HTH-type transcriptional regulator TdcA (tdcA) in Escherichia coli [P0ACQ7]

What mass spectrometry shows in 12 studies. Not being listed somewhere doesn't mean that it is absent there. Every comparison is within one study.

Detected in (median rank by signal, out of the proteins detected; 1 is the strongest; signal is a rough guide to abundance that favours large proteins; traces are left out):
cultured cells; rank 1300 of 2200 (10 studies, middle half 1100 to 1500)

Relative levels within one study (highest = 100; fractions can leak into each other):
fractions of cultured cells: membrane vesicles, gradient fraction 8 100, membrane vesicles 89, membrane vesicles, gradient fraction 7 75, membrane vesicles, gradient fraction 10 73, down to membrane vesicles, gradient fraction 5 55

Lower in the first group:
nitroxoline-resistant mutant M7 vs wild type [Escherichia coli ATCC 25922 grown to early stationary phase in Mueller-Hinton broth]: 2.6× (n=4)
tolC ybjP double deletion vs wild type, stationary phase [Escherichia coli BW25113 cells grown in Mueller Hinton broth, stationary phase]: 3× (n=3)